Homo sapiens TFF2, Trefoil factor 2

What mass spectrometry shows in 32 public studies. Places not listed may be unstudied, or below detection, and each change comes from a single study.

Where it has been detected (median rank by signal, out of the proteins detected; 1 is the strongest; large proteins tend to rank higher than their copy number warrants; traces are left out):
feces: #31 of 610 (1 study)
urine: #52 of 970 (13 studies, middle half 44 to 200)
feces (microbial community with Homo sapiens): #58 of 360 (2 studies, 41 to 76)
stool: #130 of 370 (1 study)
municipal wastewater influent (microbial community with Homo sapiens): #670 of 9000 (1 study)
amniotic fluid: #860 of 1800 (1 study)
pancreatic ductal adenocarcinoma xenograft (Homo sapiens with Mus musculus): #1300 of 2800 (1 study)
esophagus: #2500 of 6000 (1 study)
intestinal organoid monolayers (Homo sapiens with microbial community): #3100 of 6300 (1 study)
metastatic pancreatic ductal adenocarcinoma tumor: #3900 of 7000 (1 study)

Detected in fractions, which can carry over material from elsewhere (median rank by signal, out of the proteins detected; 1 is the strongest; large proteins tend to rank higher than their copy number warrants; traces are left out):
colorectal cancer organoids, culture medium: #190 of 3700 (1 study)
wastewater, soluble fraction (Homo sapiens with Sus scrofa with Gallus gallus with Bos taurus with Rattus norvegicus with Mus musculus): #120 of 620 (1 study)
gastric mucus, mucus: #200 of 970 (1 study)
amniotic fluid, extracellular vesicles: #420 of 1900 (1 study)
Caco-2 cells, culture medium: #650 of 2200 (1 study)
LS1034 cells, culture medium: #1200 of 5700 (1 study)

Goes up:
human jejunal enteroids derived from adult stem cells; basal-out suspension culture vs Matrigel culture, both in differentiation medium for 6 days: quantified only in Basal-out enteroids (n=4)
serum-free culture medium of human MDA-MB-231 breast cancer cells; palbociclib (7 days) vs DMSO: 2.9-fold (n=3)
pancreatic cells differentiated in vitro from human embryonic stem cell line HUES8; day 59 duct-like organoids vs day 13 pancreatic progenitors: 41-fold (n=3)

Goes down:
urine of adult people; CKD stage 5 vs healthy controls: 4.8-fold (n=6)
urine of adult people; CKD stage 5 vs CKD stage 1: 4-fold (n=9)
urine of people in living kidney transplantation; recipients 4 weeks after transplantation vs donors before transplantation: 3.1-fold (n=23)